Mus musculus Men1, Menin [O88559]

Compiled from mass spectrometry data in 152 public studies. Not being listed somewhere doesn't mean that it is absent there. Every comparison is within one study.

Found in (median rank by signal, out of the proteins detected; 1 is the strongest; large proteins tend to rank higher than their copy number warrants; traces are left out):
- hepatoma cells [rank 2000 of 8600 (1 study)]
- late 1-cell embryo [rank 1600 of 5200 (2 studies, 1400 to 1800)]
- MII oocytes [rank 1600 of 5200 (2 studies, 1500 to 1700)]
- naive CD4+ T cells [rank 1400 of 4200 (2 studies, 580 to 2300)]
- late 2-cell embryo [rank 1700 of 5200 (2 studies, 1500 to 1800)]
- naive CD8+ T cells [rank 1600 of 4700 (2 studies, 940 to 2300)]
- cancer-associated fibroblasts [rank 1900 of 5500 (1 study)]
- Th17 cells [rank 2100 of 6000 (1 study)]
- CD4+ T cells [rank 2300 of 7200 (4 studies, 1900 to 3900)]
- B cells [rank 2300 of 6800 (2 studies, 2200 to 2300)]
- full-grown oocytes [rank 1700 of 3800 (2 studies, 1700 to 1800)]
- spleen B cells [rank 2300 of 5900 (2 studies, 2200 to 2500)]
- oocytes [rank 1900 of 3700 (3 studies, 1400 to 2300)]
- T cells [rank 2500 of 6100 (3 studies, 2100 to 4000)]
- activated CD4+ T cells [rank 2200 of 4600 (2 studies, 2000 to 2300)]
- Th2 cells [rank 2800 of 7200 (1 study)]
- heart [rank 2500 of 5900 (3 studies, 690 to 3300)]
- AML cells [rank 2500 of 5600 (1 study)]
- NSC-34 cells [rank 2700 of 6300 (1 study)]
- cortical GFP-negative cells [rank 2400 of 4700 (1 study)]
- spinal cord macrophages [rank 3200 of 8400 (1 study)]
- primary neurons [rank 3400 of 9200 (1 study)]
- activated B cells [rank 3100 of 7800 (2 studies, 2900 to 3400)]
- microglia [rank 3000 of 7200 (4 studies, 2500 to 6300)]
- spinal cord stem cell cultures [rank 3300 of 7700 (1 study)]
- embryo [rank 2700 of 5400 (2 studies, 1600 to 3900)]
- blastocyst [rank 2700 of 5100 (2 studies)]
- spleen [rank 3500 of 8300 (3 studies, 3100 to 4900)]
- lymph node T cells [rank 3300 of 7000 (1 study)]
- forebrain excitatory neurons [rank 2700 of 4700 (1 study)]
- N9 microglia [rank 3100 of 6300 (1 study)]
- colon epithelium (Mus musculus with Citrobacter rodentium) [rank 3100 of 6300 (1 study)]
- glomeruli [rank 3900 of 9700 (1 study)]
- embryonic stem cells [rank 3100 of 6100 (13 studies, middle half 3000 to 3800)]
- inhibitory forebrain neurons [rank 2500 of 3800 (1 study)]
- astrocytes [rank 3200 of 6200 (1 study)]
- CD8+ T cells [rank 3300 of 6800 (9 studies, middle half 3200 to 3800)]
- embryo head [rank 3500 of 7400 (1 study)]
- ML-1 cells [rank 3400 of 7000 (1 study)]
- activated splenocytes [rank 2900 of 5000 (1 study)]
- neuroblastoma tumor [rank 3700 of 8200 (2 studies, 3200 to 4300)]
- IMG microglial cells [rank 3700 of 7700 (2 studies, 2900 to 4500)]
- colon epithelial cells [rank 3800 of 7700 (1 study)]
- retinal progenitor cells [rank 3000 of 4700 (1 study)]
- muscle stem cells [rank 3400 of 5900 (2 studies, 2900 to 3800)]
- pancreatic cancer organoids [rank 3100 of 5100 (1 study)]
- cortical astrocytes [rank 3600 of 6500 (1 study)]
- neocortex [rank 3200 of 5100 (1 study)]
- pluripotent stem cells [rank 3800 of 7000 (1 study)]
- marginal zone B cells [rank 3200 of 4900 (1 study)]
- splenic marginal zone B cells [rank 3200 of 4900 (1 study)]
- lung tumor [rank 3100 of 4400 (1 study)]
- spermatocytes [rank 3900 of 7000 (1 study)]
- E0771 cells [rank 3600 of 6000 (1 study)]
- blood myeloid cells [rank 3600 of 6000 (1 study)]
- blood progenitor cells [rank 4300 of 8300 (1 study)]
- cerebral cortex [rank 4400 of 8600 (1 study)]
- NIH-3T3 cells [rank 3700 of 6200 (2 studies)]
- γδT17 cells [rank 3700 of 6100 (1 study)]
- neural retina [rank 3800 of 6200 (2 studies, 3400 to 4100)]
- Ba/F3 cells [rank 3500 of 5300 (2 studies, 3400 to 3700)]
- MEF cells [rank 3500 of 5100 (1 study)]
- B16-F10 cells [rank 4200 of 7400 (1 study)]
- lung [rank 4100 of 6800 (4 studies, 3100 to 4700)]
- kidney [rank 4300 of 7600 (2 studies, 2600 to 6000)]
- kidney glomerulus [rank 4600 of 8800 (1 study)]
- cytotoxic T cells [rank 4000 of 6700 (4 studies, 3800 to 4400)]
- brain endothelial cells [rank 4200 of 7200 (1 study)]
- thymus [rank 4400 of 7900 (2 studies, 4300 to 4600)]
- Neuro-2a cells [rank 4200 of 7200 (2 studies, 4200 to 4300)]
- intestinal epithelial cells [rank 4300 of 7300 (1 study)]
- somites [rank 4400 of 7500 (1 study)]
- anterior presomitic mesoderm [rank 4400 of 7500 (1 study)]
- testis [rank 4800 of 8900 (2 studies, 4300 to 5300)]
- J774A.1 cells [rank 3900 of 5900 (1 study)]
- retina [rank 4200 of 6700 (4 studies, 3600 to 4900)]
- posterior presomitic mesoderm [rank 4400 of 7400 (1 study)]
- cortical neurons [rank 4000 of 6000 (3 studies, 2800 to 4000)]
- MH22a cells [rank 4100 of 6300 (1 study)]
- stomach [rank 4400 of 7100 (1 study)]
- striatum [rank 4800 of 8300 (2 studies, 4700 to 4900)]
- glomerulus [rank 4600 of 7200 (2 studies, 3700 to 5500)]
- embryonic fibroblasts [rank 5000 of 8500 (4 studies, 4100 to 6000)]
- podocytes [rank 4800 of 7400 (1 study)]
- peritoneal macrophages [rank 4700 of 6800 (1 study)]
- thoracic aorta [rank 5000 of 7900 (1 study)]
- cerebellum [rank 4700 of 6900 (3 studies, 4200 to 4800)]
- fibroblasts [rank 5200 of 7900 (1 study)]
- bone marrow-derived macrophages [rank 5200 of 7800 (1 study)]
- hippocampus [rank 5100 of 7600 (2 studies, 4400 to 5800)]
- liver [rank 5600 of 9200 (2 studies, 4600 to 6700)]
- spermatogonia [rank 5100 of 7300 (1 study)]
- forebrain [rank 5200 of 7600 (1 study)]
- brain [rank 6200 of 9700 (2 studies, 5700 to 6700)]

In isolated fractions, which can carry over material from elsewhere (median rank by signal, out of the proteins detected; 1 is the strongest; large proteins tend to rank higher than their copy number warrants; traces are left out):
- C2C12 cells, nucleus [rank 930 of 5800 (1 study)]
- pluripotent stem cells, chromatin [rank 1000 of 5600 (1 study)]
- embryonic stem cells, nuclear extract [rank 930 of 3800 (1 study)]
- embryonic stem cells, chromatin [rank 1200 of 6100 (2 studies, 960 to 1500)]
- embryonic stem cells, nucleus [rank 1700 of 6700 (1 study)]

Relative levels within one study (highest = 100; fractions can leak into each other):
- microglia 100, cultured microglia 16, BV-2 cells 8
- fractions of neural stem cells: nucleus 100, whole 32, cytosol 13

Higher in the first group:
- oocytes isolated from mouse ovaries; postnatal day 15 vs day 10: 3.6-fold (n=6)
- pancreas of mice; cerulein-induced acute pancreatitis vs sham: 1.6-fold (n=6)
- mouse RAW264.7 macrophage cell line; IL-4 (48 h) vs untreated: 7.1-fold (n=3, technical repeats)

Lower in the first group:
- primary B cells from mouse lymph nodes, activated in culture; LPS + IL-4 stimulation vs naive: 1.9-fold (n=3)
- primary B cells from mouse lymph nodes; activated vs naive: 1.7-fold (n=3)
- B cells purified from lymph nodes of adult C57BL/6 mice; anti-IgM + anti-CD40 + IL-4 (40 h) vs naive: 1.7-fold (n=3)
- B cells purified from lymph nodes of adult C57BL/6 mice; anti-IgM + IL-4 (40 h) vs naive: 1.5-fold (n=3)
- blastocysts from C57BL/6J female x PWK/PhJ male mice, cultured in vitro from 8-cell embryos vs full-grown oocytes of C57BL/6J female mice; blastocyst vs full-grown oocyte: 2.5-fold (n=2)
- membrane fraction of bone marrow cells from INR leukemic mice co-cultured with bone marrow endothelial cells; Compound 27 Elovl1 inhibitor (7 days) vs vehicle: 1.7-fold (n=3)
- CD8+ T cells from wild-type mice; CD3/CD28 stimulation for 48 h vs not stimulated, Foxk1 knockout: 1.6-fold (n=4)
- inguinal white adipose tissue of adult male C57BL/6J mice; high-fat diet-induced obesity vs chow-fed control: 3.7-fold (n=5)
- cultured primary mouse mast cells; IL-4 vs untreated: 1.8-fold (n=4)
- cultured primary mouse mast cells; IgE and IL-4 vs untreated: 2.1-fold (n=4)
- cultured primary mouse mast cells; IL-4 and IL-33 vs untreated: 2.2-fold (n=4)
- cultured primary mouse mast cells; IgE, IL-4 and IL-33 vs untreated: 2.4-fold (n=4)
- oocyte-like cells (mini-oocytes) induced in culture from mouse embryonic stem cells vs fully grown oocytes collected from ovaries of mice; 4F mini-oocytes (day 21) vs in vivo fully grown oocytes: 9.1-fold (n=3)
- oocyte-like cells (mini-oocytes) induced in culture from mouse embryonic stem cells vs fully grown oocytes collected from ovaries of mice; 8F mini-oocytes (day 21) vs in vivo fully grown oocytes: 8.2-fold (n=3)
- sorted male germ cells from mouse testis; zygotene vs leptotene spermatocytes: 3.3-fold (n=3)
- sorted male germ cells from mouse testis; early pachytene vs zygotene spermatocytes: 1.6-fold (n=3)

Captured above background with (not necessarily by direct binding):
- cerebral cortex of E18.5 mouse embryos; anti-Menin pull-down vs control IgG pull-down: quantified only in Menin IP (n=2)

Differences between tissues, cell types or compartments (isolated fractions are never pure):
- mouse neural stem cells; nucleus vs whole cell input: 3.1-fold higher (n=4)
- mouse neural stem cells; nucleus vs cytosol: 7.4-fold higher (n=4)

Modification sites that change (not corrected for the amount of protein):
- S487 phosphorylation (O88559): mouse Ba/F3 pro-B cells expressing JAK2; ruxolitinib and EPO vs EPO alone, wild-type JAK2: 3.5-fold lower (n=4)